Title: PF3D7_0524700 – Mitochondrial import receptor subunit TOM22, putative, Plasmodium falciparum [Q8I3L8]

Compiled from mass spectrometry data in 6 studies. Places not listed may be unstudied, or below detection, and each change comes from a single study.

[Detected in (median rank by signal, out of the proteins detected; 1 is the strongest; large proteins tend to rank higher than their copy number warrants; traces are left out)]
- gametocytes [rank 360 of 4300 (1 study)]
- asexual blood stage (Plasmodium falciparum with Homo sapiens) [rank 1000 of 5900 (1 study)]
- stage V gametocytes [rank 800 of 2300 (1 study)]
- cultured cells [rank 1200 of 3800 (2 studies, 890 to 1500)]
- cultured cells (Plasmodium falciparum with Homo sapiens) [rank 1600 of 2500 (1 study)]

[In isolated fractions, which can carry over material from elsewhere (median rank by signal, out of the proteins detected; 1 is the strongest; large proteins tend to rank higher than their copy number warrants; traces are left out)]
- gametocytes, 35-45% sucrose fraction [rank 390 of 1700 (1 study)]
- gametocytes, 45-60% sucrose fraction [rank 490 of 1700 (1 study)]

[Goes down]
- GID1 knockout vs wild type [Plasmodium falciparum parasites in cultured human red blood cells, whole cell lysate]: 1.6× (n=5)